== Cyp1 (Peptidyl-prolyl cis-trans isomerase 1), Glycine max [Q8W171] ==

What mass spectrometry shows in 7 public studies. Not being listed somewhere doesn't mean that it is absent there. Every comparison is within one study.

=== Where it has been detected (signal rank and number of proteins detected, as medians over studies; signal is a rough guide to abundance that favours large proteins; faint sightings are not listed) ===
seed — rank 67 of 3500 (1 study)
alternative protein food — rank 78 of 4300 (1 study)
tofu — rank 94 of 1300 (1 study)
miso (microbial community with Glycine max) — rank 100 of 1200 (1 study)
tempeh (microbial community with Glycine max) — rank 160 of 1100 (1 study)
soy milk — rank 96 of 160 (1 study)
leaf — rank 390 of 1800 (2 studies, 220 to 560)

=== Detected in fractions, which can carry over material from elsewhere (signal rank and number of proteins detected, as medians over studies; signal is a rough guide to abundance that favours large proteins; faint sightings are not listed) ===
root nodule, mitochondria — rank 550 of 2600 (1 study)

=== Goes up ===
first trifoliate leaves of soybean (Williams 82) seedlings grown hydroponically | low phosphate vs high phosphate | 1.5-fold (n=3)